## Polynucleotide 5'-hydroxyl-kinase NOL9 (Nol9) in Mus musculus

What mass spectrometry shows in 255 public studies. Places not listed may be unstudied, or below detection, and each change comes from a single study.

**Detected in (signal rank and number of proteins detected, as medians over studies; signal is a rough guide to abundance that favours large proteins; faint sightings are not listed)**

γδT17 cells; #660 of 6100 (1 study)
Th17 cells; #950 of 6000 (1 study)
cardiac outflow tract; #1100 of 6200 (1 study)
gastruloids; #980 of 5000 (1 study)
retinal progenitor cells; #1100 of 4700 (1 study)
CGR8 cells; #1400 of 6000 (1 study)
MH22a cells; #1400 of 6300 (1 study)
embryo; #1300 of 5700 (1 study)
blastocyst; #1200 of 4200 (3 studies, 1000 to 1800)
IMG microglial cells; #1800 of 7700 (2 studies, 1400 to 2300)
pluripotent stem cells; #1800 of 7000 (1 study)
embryonic stem cells; #1600 of 5000 (23 studies, middle half 1300 to 1900)
anterior presomitic mesoderm; #1900 of 7500 (1 study)
cortical GFP-negative cells; #1500 of 4700 (1 study)
somites; #2000 of 7500 (1 study)
posterior presomitic mesoderm; #2000 of 7400 (1 study)
Neuro-2a cells; #2000 of 7200 (2 studies, 1900 to 2100)
head; #1800 of 5800 (1 study)
primary myoblasts; #1700 of 5000 (2 studies, 1400 to 2100)
BV-2 cells; #1900 of 6200 (3 studies, 1700 to 3100)
inhibitory forebrain neurons; #1600 of 3800 (1 study)
spermatogonia; #2000 of 5900 (2 studies, 1700 to 2300)
neural stem cells; #1700 of 4000 (3 studies, 1600 to 2800)
CD8+ T cells; #2200 of 6700 (11 studies, middle half 2100 to 2500)
Pfa1 cells; #1800 of 4100 (1 study)
embryo head; #2400 of 7400 (1 study)
marginal zone B cells; #1900 of 4900 (1 study)
splenic marginal zone B cells; #1900 of 4900 (1 study)
T cells; #2300 of 6800 (2 studies, 2000 to 2600)
fetal liver HSPCs; #1700 of 3800 (1 study)
muscle stem cells; #2400 of 6900 (1 study)
preCFU-E bone marrow progenitors; #2000 of 4400 (1 study)
fibroblasts; #2400 of 6400 (2 studies, 1700 to 3100)
LM3 cells; #2300 of 5800 (1 study)
Pfa1 embryonic fibroblasts; #1300 of 1900 (1 study)
activated B cells; #2600 of 7800 (2 studies, 2100 to 3200)
hematopoietic progenitor cells; #2400 of 6600 (1 study)
hepatoma cells; #2800 of 8600 (1 study)
kidney medullary cells; #2000 of 4200 (1 study)
neocortex; #2200 of 5100 (1 study)
CLU177 cells; #2000 of 4100 (1 study)
blood progenitor cells; #2900 of 8300 (1 study)
embryonic fibroblasts; #2600 of 6500 (15 studies, middle half 2400 to 3000)
forebrain excitatory neurons; #2200 of 4700 (1 study)
Th2 cells; #2700 of 7200 (2 studies, 2200 to 3200)
T-cell blasts; #2100 of 4100 (1 study)
Hepa 1-6 cells; #2900 of 7800 (1 study)
induced regulatory T cells; #2000 of 3800 (1 study)
mIMCD-3 cells; #2300 of 5100 (2 studies, 2200 to 2400)
Hoxb8 progenitor cells; #2300 of 4800 (1 study)
BMA3.1A7 cells; #2500 of 5500 (1 study)
AML12 cells; #2500 of 5800 (2 studies, 2100 to 3000)
C2C12 cells; #2800 of 7200 (1 study)
J774A.1 cells; #2600 of 5900 (1 study)
cytotoxic T cells; #2700 of 6600 (5 studies, 2500 to 3000)
CD4+ T cells; #2900 of 7100 (7 studies, 1900 to 3800)
Y1 cells; #2000 of 3400 (1 study)
hepatocytes; #2900 of 7100 (2 studies, 2600 to 3200)
lymph node T cells; #2900 of 7000 (1 study)
B cells; #2900 of 6800 (2 studies, 2500 to 3300)
retina; #2900 of 6500 (4 studies, 1900 to 5400)
intestinal organoids; #2600 of 5300 (2 studies, 2300 to 2900)
spinal cord stem cell cultures; #2600 of 4900 (1 study)
LLC cells; #2700 of 5500 (1 study)
cortical neurons (Mus musculus with West Nile virus); #2600 of 4800 (1 study)
microglia; #3100 of 7000 (5 studies, 840 to 6000)
E0771 cells; #2900 of 6000 (1 study)
NIH-3T3 cells; #2900 of 5700 (5 studies, 2500 to 3000)
spinal cord macrophages; #3500 of 8400 (1 study)
naive CD4+ T cells; #2600 of 4500 (1 study)
N9 microglia; #3100 of 6300 (1 study)
Ba/F3 cells; #2800 of 5300 (2 studies, 2300 to 3300)
RAW264.7 cells; #2800 of 5300 (3 studies, 2200 to 3300)
MutuDC cells; #3100 of 6400 (1 study)
tenocytes; #3100 of 6200 (1 study)
immortalized macrophages; #2700 of 4900 (1 study)
preMegE bone marrow progenitors; #2500 of 4200 (1 study)
testis; #3800 of 9600 (2 studies, 3700 to 3900)
cortical neurons; #3000 of 5800 (6 studies, 2600 to 4600)
primary neurons; #3800 of 9200 (1 study)
immortalized bone marrow-derived macrophages; #2600 of 4400 (3 studies, 2200 to 2800)
hippocampal neurons; #3600 of 8000 (1 study)
naive CD8+ T cells; #2800 of 4700 (2 studies, 2700 to 2800)
spleen; #3600 of 8100 (5 studies, 2700 to 5100)
pancreatic islets; #3700 of 8500 (2 studies, 2400 to 5100)
liver-recruited macrophages; #2800 of 4600 (1 study)
MEF cells; #2900 of 5100 (1 study)
intestinal crypts; #2500 of 3800 (2 studies, 2200 to 2800)
B16-F10 cells; #3600 of 7400 (1 study)
bone marrow; #3600 of 7600 (2 studies, 2700 to 4600)
thymus; #3700 of 7900 (2 studies, 3600 to 3900)
spleen B cells; #3200 of 5900 (2 studies, 3100 to 3300)
kidney tubules; #3400 of 6600 (1 study)
pancreatic cancer cells; #3600 of 7100 (1 study)
colon epithelial cells; #3300 of 5800 (4 studies, 2800 to 3600)
lung; #4100 of 9100 (3 studies, 4100 to 6300)
bEnd.3 cells; #3200 of 5300 (2 studies, 3100 to 3200)
colon epithelium (Mus musculus with Citrobacter rodentium); #3500 of 6300 (1 study)
jejunum; #3800 of 7600 (2 studies, 2900 to 4700)
bone marrow-derived macrophages; #3500 of 6400 (4 studies, 3200 to 3800)
intestinal epithelial cells; #3800 of 7300 (1 study)
brown adipose tissue; #3200 of 5300 (1 study)
embryonic cerebral cortex; #3500 of 6200 (2 studies, 3400 to 3500)
bone marrow pro/pre-B cells; #2900 of 4200 (1 study)
mini-oocytes; #3500 of 6000 (1 study)
pericytes; #3200 of 5000 (1 study)
lung fibroblasts; #3800 of 7100 (1 study)
ovary; #3800 of 6900 (2 studies, 3700 to 3900)
calvaria; #3100 of 4600 (1 study)
liver sinusoidal endothelial cells; #3700 of 6500 (1 study)
activated CD4+ T cells; #3100 of 4600 (2 studies, 2900 to 3300)
gonadal white adipocytes; #4000 of 7600 (1 study)
bone marrow inflammatory monocytes; #3800 of 6700 (1 study)
AML cells; #3500 of 5600 (1 study)
calvarial osteoblasts; #3300 of 4800 (1 study)
cultured microglia; #4000 of 7000 (1 study)
preosteoclasts; #3500 of 5600 (1 study)
ML-1 cells; #4000 of 7000 (1 study)
pelvis; #3800 of 6100 (1 study)
forearm bone; #3900 of 6400 (1 study)
pancreatic cancer organoids; #3500 of 5100 (1 study)
cardiomyocytes; #3600 of 5500 (1 study)
NSC-34 cells; #4000 of 6300 (1 study)
MIN6 cells; #4600 of 8300 (1 study)
small cell lung cancer cells; #3900 of 5700 (1 study)
spinal cord neural stem cells; #3700 of 5400 (1 study)
spermatocytes; #4300 of 7000 (1 study)
skeletal muscle; #4500 of 7500 (2 studies, 3900 to 5000)
kidney; #4500 of 7400 (5 studies, 3800 to 5700)
colon; #5100 of 9400 (2 studies)
distal colon; #4100 of 6000 (1 study)
blood myeloid cells; #4200 of 6000 (1 study)
stomach; #4800 of 8000 (2 studies, 4600 to 5100)
ileum; #4200 of 6100 (1 study)
cerebral cortex; #5100 of 8600 (1 study)
glomeruli; #5500 of 9700 (1 study)
brain; #4900 of 7800 (3 studies, 3500 to 5300)
brain endothelial cells; #4700 of 7200 (1 study)
hippocampus; #4900 of 7500 (2 studies, 4800 to 5000)
liver; #5200 of 8300 (6 studies, 2000 to 5800)

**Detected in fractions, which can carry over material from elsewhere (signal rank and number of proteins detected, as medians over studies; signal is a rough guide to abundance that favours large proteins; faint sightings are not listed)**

C2C12 cells, nucleus; #360 of 5800 (1 study)
embryonic stem cells, mitotic chromosomes; #320 of 3100 (1 study)
early differentiated embryonic stem cells, chromatin; #530 of 4200 (1 study)
embryonic stem cells, nuclear extract; #520 of 3800 (1 study)
cerebral cortex, cytosol; #850 of 8200 (1 study)
pluripotent stem cells, chromatin; #710 of 5600 (1 study)
embryonic stem cells, chromatin; #590 of 3900 (4 studies, 500 to 600)
epiblast stem cells, chromatin; #630 of 4000 (1 study)
hippocampus, cytosol; #930 of 7800 (1 study)
stem cells, chromatin; #760 of 4300 (1 study)
embryonic stem cells, nucleus; #950 of 5400 (2 studies, 740 to 1200)
brain, pericentric heterochromatin; #760 of 2800 (1 study)
bone marrow, cytoplasm; #1700 of 8000 (1 study)
bone marrow, membranes; #2400 of 8900 (1 study)

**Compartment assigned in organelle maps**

nucleus, non-chromatin; E14TG2a cells

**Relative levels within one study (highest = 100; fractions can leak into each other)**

blastocyst 100, morula 40, 8-cell embryo 35, 4-cell embryo 15, down to MII oocytes 11
BV-2 cells 100, microglia 83, cultured microglia 45
spleen 100, bone marrow 97, liver 35, brain 32, down to lung 22
fractions of neural stem cells: nucleus 100, whole 54, cytosol 37
fractions of 4T1 cells: small extracellular vesicles 100, blebbisomes 27, 2800 g pellet 23, large extracellular vesicles 21

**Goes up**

8-cell embryo vs 4-cell embryo [mouse oocytes and preimplantation embryos]: 2.4-fold (n=3)
LPS + IL-4 stimulation vs naive [primary B cells from mouse lymph nodes, activated in culture]: 2.2-fold (n=3)
LPS and IL-4 (24 h) vs naive [CD19+ B cells sorted from lymph nodes of adult C57BL/6 mice]: 1.6-fold (n=3)
anti-IgM (40 h) vs naive [B cells purified from lymph nodes of adult C57BL/6 mice]: 1.5-fold (n=3)
anti-IgM + anti-CD40 (40 h) vs naive [B cells purified from lymph nodes of adult C57BL/6 mice]: 2-fold (n=3)
anti-IgM + anti-CD40 + IL-4 (40 h) vs naive [B cells purified from lymph nodes of adult C57BL/6 mice]: 1.9-fold (n=3)
anti-IgM + IL-4 (40 h) vs naive [B cells purified from lymph nodes of adult C57BL/6 mice]: 2.1-fold (n=3)
blastocyst vs full-grown oocyte [blastocysts from C57BL/6J female x PWK/PhJ male mice, cultured in vitro from 8-cell embryos vs full-grown oocytes of C57BL/6J female mice]: quantified only in Blastocyst (n=2)
methyl beta-cyclodextrin (6 h) vs vehicle [membrane fraction of bone marrow cells from INR leukemic mice cultured ex vivo]: 1.5-fold (n=3)
CD3/CD28 stimulation for 48 h vs not stimulated, Foxk1 knockout [CD8+ T cells from wild-type mice]: 1.6-fold (n=4)
CYLD-deficient vs wild-type, day 4 of reprogramming [mouse embryonic fibroblasts and early iPSC colonies during reprogramming with Yamanaka factors]: 2-fold (n=3)
day 3 vs day 0 of reprogramming, wild-type [mouse embryonic fibroblasts and early iPSC colonies during reprogramming with Yamanaka factors]: 1.8-fold (n=3)
day 3 vs day 0 of reprogramming, CYLD-deficient [mouse embryonic fibroblasts and early iPSC colonies during reprogramming with Yamanaka factors]: 1.6-fold (n=3)
sepsis-associated acute kidney injury vs sepsis without kidney injury, both 24 h after LPS [kidney of adult male C57BL/6 mice]: 1.7-fold (n=6)
24 h activation with anti-CD3/CD28 vs resting, young mice [naive CD4+ T cells purified from spleens of mice]: 2.4-fold (n=3)
siRNA knockdown vs negative control siRNA [cultured NG2-positive pericytes from mouse skin]: 1.6-fold (n=3)
round spermatids vs late diplotene spermatocytes [sorted male germ cells from mouse testis]: 2.5-fold (n=3)

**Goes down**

rapamycin vs no rapamycin, both with anti-IgM + anti-CD40 + IL-4 [primary B cells from mouse lymph nodes, activated in culture]: 1.6-fold (n=3)
4 weeks vs 1 week of age [brain of C57BL/6J mice]: 1.8-fold (n=9)
DSS colitis day 80 vs healthy [decellularized extracellular matrix of colon from mice]: 1.7-fold (n=5)
2i + LIF medium vs serum + LIF medium [chromatin purified by SPACE from 46C mouse embryonic stem cells]: 2.2-fold (n=2)
120 h vs 0 h [mouse embryonic stem cell-derived gastruloids]: 1.6-fold (n=3)
day 4 neutrophils vs day 0 progenitors, control cells [neutrophils differentiated from mouse Hoxb8 cells for 4 days vs mouse Hoxb8 cell-derived progenitors, before differentiation]: 1.9-fold (n=3)
differentiated enterocyte-like state (Wnt inhibition with IWP-2) vs crypt-like state (Wnt stimulation with CHIR99021) [mini-gut organoids grown from mouse Lgr5+ intestinal stem cells in Matrigel]: 1.9-fold (n=3)
differentiated (Wnt inhibition, IWP-2) vs crypt-like (Wnt stimulation, CHIR99021) [mini-gut organoids grown in Matrigel from mouse Lgr5+ intestinal stem cells]: 1.9-fold (n=3)
4 weeks vs 1 week of age [kidney of C57BL/6J mice]: 1.9-fold (n=10)
Slc33a1 knockout with empty vector vs Slc33a1 cDNA add-back [Slc33a1 knockout KPK mouse lung cancer cells]: 1.5-fold (n=3)
IL-4 vs untreated [cultured primary mouse mast cells]: 2-fold (n=4)
IgE and IL-4 vs untreated [cultured primary mouse mast cells]: 1.7-fold (n=4)
postnatal day 15 vs day 10 [oocytes isolated from mouse ovaries]: 2.2-fold (n=6)

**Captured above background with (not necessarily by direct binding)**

CD3ζ-OST pull-down vs untagged control, both stimulated with N4 for 30 s [Strep-Tactin pull-downs from short-term expanded OT-I CD8+ T cells of mice]: 3.5-fold (n=3)
anti-GR pull-down vs IgG pull-down, in wild-type cells [anti-GR ChIP pull-downs from mouse embryonic fibroblasts]: quantified only in wild-type GR (n=3)
SPIC-GFP pull-down vs wild-type control pull-down, 2i inhibitors and LIF for 3 days [anti-GFP pull-downs from nuclear extracts of mouse E14 embryonic stem cells]: 11-fold (n=3)
EU-labelled vs no-EU control, 0 h of NANOG degradation [EU-RNA click-chemistry pull-downs from mouse embryonic stem cells]: quantified only in EU 0 h (n=3)
Flag-SUZ12-L pull-down vs untagged Suz12 knockout [anti-FLAG pull-downs from nuclear extracts of mouse embryonic stem cells]: 13-fold (n=3)
Flag-SUZ12-S pull-down vs untagged Suz12 knockout [anti-FLAG pull-downs from nuclear extracts of mouse embryonic stem cells]: 9.4-fold (n=3)

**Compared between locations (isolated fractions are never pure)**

nucleus vs whole cell input [mouse neural stem cells]: 1.8-fold higher (n=4)
nucleus vs cytosol [mouse neural stem cells]: 2.6-fold higher (n=4)
preCFU-E vs preMegE, both wild type [Mus musculus]: 1.6-fold higher (n=3)
TIS vs parental cell lysate [Mus musculus T-cell blasts]: 9.8-fold lower (n=3)
exosomes vs parental cell lysate [Mus musculus T-cell blasts]: 2.2-fold higher (n=3)

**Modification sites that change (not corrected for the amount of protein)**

S128 phosphorylation (Q3TZX8): Ybx1 shRNA knockdown vs non-targeting shRNA [mouse Ba/F3 pro-B cells expressing JAK2 V617F]: 1.9-fold lower (n=4)
S88 phosphorylation (Q3TZX8): JAK2 V617F vs wild-type JAK2, both untreated [mouse Ba/F3 pro-B cells expressing JAK2]: 2-fold higher (n=4)
S88 phosphorylation (Q3TZX8): 4OHT induction of cRAF-ErT2 (2 h) vs non-induced, both with DMSO [Erk1-knockout, Erk2-null mouse embryonic stem cells expressing analogue-sensitive Erk2 Q103A and inducible cRAF-ErT2]: 1.4-fold higher (n=3)
S88 phosphorylation (Q3TZX8): p38a deletion (4-hydroxytamoxifen) vs ethanol vehicle [mouse mammary tumour cells with a conditional p38a (Mapk14) allele, SILAC-labelled cultures, phosphopeptide-enriched]: 2.5-fold lower (n=7)
S88 phosphorylation (Q3TZX8): full-length Fgfr2 overexpression vs GFP [mouse NMuMG mammary epithelial cells stably expressing the indicated construct]: 1.9-fold lower (n=4)
S93 phosphorylation (Q3TZX8): chronic insulin vs untreated, both insulin-stimulated [mouse 3T3-L1 adipocytes differentiated in culture]: 2.4-fold higher (n=4)
S93 phosphorylation (Q3TZX8): 4OHT induction of cRAF-ErT2 (2 h) vs non-induced, both with DMSO [Erk1-knockout, Erk2-null mouse embryonic stem cells expressing analogue-sensitive Erk2 Q103A and inducible cRAF-ErT2]: 1.4-fold higher (n=3)
T100 phosphorylation (Q3TZX8): chronic insulin vs untreated, both insulin-stimulated [mouse 3T3-L1 adipocytes differentiated in culture]: 1.9-fold lower (n=4)
T91 phosphorylation (Q3TZX8): JAK2 V617F vs wild-type JAK2, both untreated [mouse Ba/F3 pro-B cells expressing JAK2]: 2.2-fold higher (n=4)
T91 phosphorylation (Q3TZX8): 4OHT induction of cRAF-ErT2 (2 h) vs non-induced, both with DMSO [Erk1-knockout, Erk2-null mouse embryonic stem cells expressing analogue-sensitive Erk2 Q103A and inducible cRAF-ErT2]: 1.6-fold higher (n=3)
T91 phosphorylation (Q3TZX8): 1-NM-PP1 vs DMSO pretreatment, both with 4OHT induction [Erk1-knockout, Erk2-null mouse embryonic stem cells expressing analogue-sensitive Erk2 Q103A and inducible cRAF-ErT2]: 1.6-fold lower (n=3)
Y262 phosphotyrosine (Q3TZX8): Fgfr2 lacking exon 18 vs full-length Fgfr2 [mouse NMuMG mammary epithelial cells stably expressing the indicated construct]: quantified only in Fgfr2-FL (n=3)